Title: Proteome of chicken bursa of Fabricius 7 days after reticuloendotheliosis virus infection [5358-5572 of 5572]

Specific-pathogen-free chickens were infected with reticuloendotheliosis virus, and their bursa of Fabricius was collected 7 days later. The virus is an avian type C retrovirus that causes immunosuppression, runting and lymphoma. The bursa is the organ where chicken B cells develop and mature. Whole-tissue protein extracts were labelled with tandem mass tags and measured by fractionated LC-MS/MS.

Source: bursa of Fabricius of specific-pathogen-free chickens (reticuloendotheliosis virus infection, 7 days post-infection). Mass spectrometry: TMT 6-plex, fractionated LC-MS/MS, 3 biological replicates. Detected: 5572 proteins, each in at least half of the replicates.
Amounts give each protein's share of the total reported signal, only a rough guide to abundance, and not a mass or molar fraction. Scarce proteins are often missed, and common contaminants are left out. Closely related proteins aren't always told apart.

CDC37L1 (Cell division cycle 37 like 1): 7.4 ppm; PHACTR2 (Phosphatase and actin regulator): 7.3 ppm; PARVG (Parvin gamma): 7.3 ppm; THOC7 (THO complex 7(predicted)): 7.3 ppm; CHST3 (Carbohydrate sulfotransferase 3): 7.3 ppm; HMG20B (High mobility group 20B): 7.3 ppm; SLC12A9 (Solute carrier family 12 member 9(predicted)): 7.3 ppm; PRUNE1 (Prune exopolyphosphatase 1): 7.2 ppm; KIAA1109: 7.2 ppm; KIAA0196 (WASH complex subunit 5): 7.2 ppm; PFKFB4L (6PF2K domain-containing protein): 7.1 ppm; SMURF2 (SMAD specific E3 ubiquitin protein ligase 2): 7.1 ppm; KIF14 (Kinesin family member 14): 7.1 ppm; PSMD10 (ANK_REP_REGION domain-containing protein): 7.1 ppm; GPSM1 (G protein signaling modulator 1): 7 ppm; ARL6IP4 (ADP-ribosylation factor-like protein 6-interacting protein 4): 7 ppm; FARP2 (FERM, ARH/RhoGEF and pleckstrin domain protein 2): 7 ppm; SGF29 (SAGA-associated factor 29): 7 ppm; SHPRH (SNF2 histone linker PHD RING helicase): 6.9 ppm; EGFLAM (EGF like, fibronectin type III and laminin G domains): 6.9 ppm; LIMK2 (LIM domain kinase 2): 6.9 ppm; N4BP1 (NEDD4-binding protein 1): 6.9 ppm; ACOT11 (Acyl-CoA thioesterase 11): 6.9 ppm.
H9KYX5 (Regulatory factor X5): 6.9 ppm; A0A1L1RUS3 (Neurofilament light): 6.9 ppm; SDC2 (Syndecan): 6.8 ppm; PLD1 (Phospholipase): 6.8 ppm; DNAJC16 (DnaJ homolog subfamily C member 16): 6.8 ppm; NIT1 (Nitrilase 1): 6.8 ppm; CEBPD (CCAAT enhancer binding protein delta): 6.8 ppm; TRMT13 (tRNA methyltransferase 13 homolog): 6.8 ppm; DENND5A (DENN domain containing 5A): 6.8 ppm; TRAPPC2 (Trafficking protein particle complex subunit 2): 6.8 ppm; MIPEP (Mitochondrial intermediate peptidase): 6.8 ppm; DEPDC6 (DEP domain containing MTOR interacting protein(predicted)): 6.8 ppm; CCNB2 (G2/mitotic-specific cyclin-B2): 6.7 ppm; HSD17B11 (Hydroxysteroid 17-beta dehydrogenase 11(predicted)): 6.7 ppm; THEMIS2 (Thymocyte selection associated family member 2): 6.7 ppm; PUS3 (Pseudouridine synthase 3): 6.7 ppm; WDTC1 (WD and tetratricopeptide repeats 1): 6.6 ppm; RFX3 (Regulatory factor X3): 6.6 ppm; CAPN13 (Calpain 13): 6.6 ppm; COG7 (Conserved oligomeric Golgi complex subunit 7(predicted)): 6.6 ppm; TTPAL (CRAL-TRIO domain-containing protein): 6.6 ppm; GNG2 (Guanine nucleotide-binding protein subunit gamma): 6.6 ppm; XXYLT1 (Xyloside xylosyltransferase 1): 6.6 ppm.
OTUD6B (Deubiquitinase OTUD6B): 6.6 ppm; TBXAS1 (Thromboxane A synthase 1): 6.6 ppm; KLHL5 (Kelch like family member 5): 6.6 ppm; KMT2E (Lysine methyltransferase 2E): 6.6 ppm; A0A1D5PKL2 (RanBP2-type domain-containing protein): 6.6 ppm; EYA3 (Eyes absent homolog): 6.5 ppm; CASP9 (Caspase 9): 6.5 ppm; HINT3 (Histidine triad nucleotide binding protein 3): 6.5 ppm; TPRG1L (Tumor protein p63 regulated 1 like): 6.4 ppm; MLYCD (Malonyl-CoA decarboxylase): 6.4 ppm; LOC107051846 (Insulin receptor substrate 1): 6.4 ppm; RTKN2 (PH domain-containing protein): 6.4 ppm; STRIP1 (Striatin interacting protein 1): 6.3 ppm; SEMA4G (Semaphorin 4G): 6.3 ppm; AP1S2 (AP complex subunit sigma): 6.3 ppm; COLGALT1 (Collagen beta(1-O)galactosyltransferase 2): 6.3 ppm; INPP5K (IPPc domain-containing protein): 6.3 ppm; TRIM59 (Tripartite motif-containing protein 59): 6.3 ppm; CHMP2B (Charged multivesicular body protein 2b): 6.3 ppm; PTPRE (Protein tyrosine phosphatase receptor type E): 6.2 ppm; TARBP1 (TAR (HIV-1) RNA binding protein 1): 6.2 ppm; LOC100857622 (EXPERA domain-containing protein): 6.2 ppm; ASPM (Abnormal spindle microtubule assembly): 6.2 ppm.
UIMC1 (Ubiquitin interaction motif containing 1): 6.1 ppm; AIDA (Axin interactor, dorsalization-associated protein(predicted)): 6 ppm; RBP5 (Retinol binding protein 5(predicted)): 6 ppm; OCRL (Rho-GAP domain-containing protein): 6 ppm; TNS3 (Tensin 3(predicted)): 6 ppm; HSPB7 (Heat shock protein family B (small) member 7): 6 ppm; CHP1 (Calcineurin B homologous protein 1): 6 ppm; A0A1D5P6Q6 (TAR (HIV-1) RNA binding protein 2(predicted)): 6 ppm; MIER3 (Z-linked MIER family member 3(predicted)): 5.9 ppm; DCTN3 (Dynactin subunit 3(predicted)): 5.9 ppm; AICDA (CMP/dCMP-type deaminase domain-containing protein): 5.9 ppm; RPRD1A (Regulation of nuclear pre-mRNA domain-containing protein 1A): 5.9 ppm; EFHD2 (EF-hand domain family member D2): 5.9 ppm; GXYLT1 (Glucoside xylosyltransferase 1): 5.9 ppm; NOC4L (Nucleolar complex protein 4 homolog): 5.8 ppm; TNFRSF6B (TNF receptor superfamily member 6b): 5.8 ppm; PEX5 (Peroxisomal targeting signal 1 receptor): 5.7 ppm; SLC7A5 (Large neutral amino acids transporter small subunit 1): 5.7 ppm; DROSHA (Drosha ribonuclease III(predicted)): 5.7 ppm; CD14 (CD14 antigen(predicted)): 5.7 ppm; TIMM17B (Mitochondrial import inner membrane translocase subunit TIM17): 5.7 ppm; A0A3Q2U2V1 (TSC complex subunit 1(predicted)): 5.6 ppm; SNRPE (Small nuclear ribonucleoprotein E): 5.6 ppm.
A0A1D5P015 (PR/SET domain 2): 5.6 ppm; RHOT2 (Mitochondrial Rho GTPase 2): 5.5 ppm; RSRP1 (Arginine and serine rich protein 1): 5.5 ppm; ZC3H12A (Zinc finger CCCH-type containing 12A): 5.4 ppm; COMMD3 (COMM domain containing 3): 5.4 ppm; A0A3Q2UDV0 (Metallo-beta-lactamase domain containing 1): 5.3 ppm; ZBTB47 (Zinc finger and BTB domain containing 47): 5.3 ppm; LAD1 (Ladinin 1(predicted)): 5.3 ppm; PLXNB3 (Sema domain-containing protein): 5.3 ppm; LOC107053353 (Interferon-induced transmembrane protein 2(predicted)): 5.2 ppm; GRK4 (G protein-coupled receptor kinase): 5.2 ppm; FGD4 (FYVE, RhoGEF and PH domain containing 4): 5.2 ppm; EXOC8 (Exocyst complex component 8): 5.2 ppm; MPLKIP (M-phase specific PLK1 interacting protein): 5.1 ppm; LOC107050412 (Isochorismatase domain containing 2): 5.1 ppm; UTP23 (UTP23 small subunit processome component): 5.1 ppm; ACRC (SprT-like domain-containing protein): 5 ppm; GGCT (Gamma-glutamylcyclotransferase(predicted)): 5 ppm; BEND3 (BEN domain containing 3): 5 ppm; NAB2 (NGFI-A binding protein 2): 5 ppm; FOXJ3 (Forkhead box J2): 5 ppm; CAND2 (Cullin associated and neddylation dissociated 2 (putative)): 5 ppm; UGGT2 (UDP-glucose glycoprotein glucosyltransferase 2(predicted)): 4.9 ppm.
RPP30 (Ribonuclease P/MRP subunit p30): 4.9 ppm; MTHFD2 (Bifunctional methylenetetrahydrofolate dehydrogenase/cyclohydrolase, mitochondrial): 4.9 ppm; SP8 (Transcription factor Sp8): 4.9 ppm; SZT2 (SZT2 subunit of KICSTOR complex(predicted)): 4.9 ppm; PARVB (Parvin beta): 4.9 ppm; IAP3 (Inhibitor of apoptosis protein 3): 4.8 ppm; COMMD9 (COMM domain containing 9): 4.8 ppm; ERBB2 (Receptor protein-tyrosine kinase): 4.8 ppm; RAB8A (Ras-related protein Rab-8A): 4.8 ppm; MRPS11 (Mitochondrial ribosomal protein S11(predicted)): 4.6 ppm; MSL1 (MSL complex subunit 1): 4.6 ppm; MFSD4B (Major facilitator superfamily domain containing 4B): 4.6 ppm; INTS8 (Integrator complex subunit 8(predicted)): 4.6 ppm; DAGLB (Lipase_3 domain-containing protein): 4.6 ppm; TSC22D2 (TSC22 domain family member 2): 4.5 ppm; ARL15 (ADP ribosylation factor like GTPase 15): 4.4 ppm; TNFSF10 (TNF_2 domain-containing protein): 4.4 ppm; EME1 (Essential meiotic structure-specific endonuclease 1): 4.4 ppm; SEPT14 (Septin 10): 4.4 ppm; PYGO2 (Pygopus family PHD finger 2): 4.3 ppm; ATRIP (ATR interacting protein(predicted)): 4.3 ppm; MICU1 (Mitochondrial calcium uptake 1): 4.2 ppm; LRRC1 (Leucine rich repeat containing 1): 4.2 ppm.
TECPR2 (Tectonin beta-propeller repeat containing 2): 4.2 ppm; MADD (MAP kinase activating death domain): 4.2 ppm; RRN3 (RRN3 homolog, RNA polymerase I transcription factor(predicted)): 4.1 ppm; RGS12 (Regulator of G protein signaling 12(predicted)): 4.1 ppm; TLR21 (TIR domain-containing protein(predicted)): 4.1 ppm; NFE2L2 (BZIP domain-containing protein): 4.1 ppm; LOC112531693 (AIG1-type G domain-containing protein): 4.1 ppm; DONSON (Downstream neighbor of SON): 4 ppm; TNRC6C (Trinucleotide repeat containing adaptor 6C): 4 ppm; ZNF335 (Zinc finger protein 335(predicted)): 4 ppm; EDARADD (Death domain-containing protein): 3.8 ppm; A0A3Q2TS28 (DUF383 domain-containing protein): 3.8 ppm; PAN2 (PAN2-PAN3 deadenylation complex catalytic subunit PAN2): 3.8 ppm; ARHGEF16 (Rho guanine nucleotide exchange factor 16): 3.7 ppm; NME7 (NME/NM23 family member 7): 3.7 ppm; C7H2ORF69 (Chromosome 2 open reading frame 69(predicted)): 3.6 ppm; TMEM55A (Phosphatidylinositol-4,5-bisphosphate 4-phosphatase): 3.6 ppm; C1H3ORF38 (Chromosome 3 open reading frame 38): 3.6 ppm; LOC422513 (HECT domain-containing protein): 3.6 ppm; XPOT (Exportin-T): 3.6 ppm; NLRP1L (Putative LOC102091205(predicted)): 3.5 ppm; ITGB1BP1 (Integrin beta 1 binding protein 1(predicted)): 3.5 ppm; C7H2ORF47 (Matrix AAA peptidase interacting protein 1): 3.5 ppm.
VHL (von Hippel-Lindau disease tumor suppressor (Fragment)(predicted)): 3.5 ppm; PDP1 (PPM-type phosphatase domain-containing protein): 3.5 ppm; CCDC173 (Coiled-coil domain-containing protein 173 (Fragment)(predicted)): 3.4 ppm; DLL1 (Delta-like protein): 3.4 ppm; MST1 (Hepatocyte growth factor-like/macrophage stimulating protein(predicted)): 3.4 ppm; MAST4 (Microtubule associated serine/threonine kinase family member 4): 3.4 ppm; CCNY (Cyclin Y): 3.4 ppm; SETD1B (Histone-lysine N-methyltransferase SETD1B): 3.4 ppm; RAB32 (RAB32, member RAS oncogene family(predicted)): 3.3 ppm; GIMAP1-GIMAP5 (AIG1-type G domain-containing protein): 3.3 ppm; TRPV2 (Transient receptor potential cation channel subfamily V member 2): 3.3 ppm; LOC420562 (Guanine nucleotide-binding protein subunit gamma(predicted)): 3.2 ppm; CBX6 (Chromobox 6): 3.2 ppm; GUCY1B3 (Guanylate cyclase 1 soluble subunit beta 1): 3 ppm; B4GALT2 (Beta-1,4-galactosyltransferase(predicted)): 2.9 ppm; SNX8 (Sorting nexin 8): 2.8 ppm; OSBPL10 (Oxysterol-binding protein): 2.8 ppm; RAB34 (RAB34, member RAS oncogene family): 2.7 ppm; WWC3 (WWC family member 3): 2.6 ppm; ABITRAM (Protein Abitram): 2.6 ppm; PHF20 (PHD finger protein 20): 2.6 ppm; COG4 (Cog4 domain-containing protein): 2.6 ppm; PNPLA6 (Neuropathy target esterase(predicted)): 2.6 ppm.
SKI (Ski oncogene): 2.4 ppm; MRGBP (MRG domain binding protein): 2.4 ppm; DCLRE1B (5' exonuclease Apollo): 2.4 ppm; MRPL41 (Mitochondrial ribosomal protein L41(predicted)): 2.3 ppm; MAN1A2 (alpha-1,2-Mannosidase): 2.2 ppm; MCM8 (DNA helicase MCM8): 2.2 ppm; ALOX5AP (Arachidonate 5-lipoxygenase activating protein(predicted)): 2.1 ppm; ERBB3 (Protein kinase domain-containing protein): 2 ppm; COG1 (Component of oligomeric golgi complex 1(predicted)): 1.9 ppm; VASH1 (Vasohibin 1): 1.9 ppm; RUSC1 (RUN and SH3 domain containing 1): 1.9 ppm; B3GLCT (Beta 3-glucosyltransferase): 1.8 ppm; CDC23 (Cell division cycle 23): 1.8 ppm; UBAC1 (Ubiquitin-associated domain-containing protein 1): 1.7 ppm; MTFR1 (Mitochondrial fission regulator 1): 1.7 ppm; ZNF711 (Zinc finger protein 711): 1.7 ppm; EFNB2 (Ephrin RBD domain-containing protein): 1.6 ppm; TAB3 (TGF-beta activated kinase 1 (MAP3K7) binding protein 3): 1.6 ppm; TEX2 (Testis expressed 2): 1.6 ppm; A0A3Q2UA82 (FERM_M domain-containing protein): 1.6 ppm; CRAT (Carnitine O-acetyltransferase): 1.5 ppm; ING3 (Inhibitor of growth protein 3): 1.5 ppm; NCDN (Neurochondrin): 1.2 ppm.
MSLN (Mesothelin): 1.1 ppm; RUBCN (Rubicon autophagy regulator): 1 ppm; NRIP1 (Nuclear receptor interacting protein 1): 1 ppm; ANKIB1 (RBR-type E3 ubiquitin transferase): 0.88 ppm; UCK1 (Uridine-cytidine kinase): 0.68 ppm; AFF2 (AF4/FMR2 family member 2): 0.62 ppm; BRWD3 (Bromodomain and WD repeat domain containing 3): 0.59 ppm; DOHH (Deoxyhypusine hydroxylase): 0.46 ppm.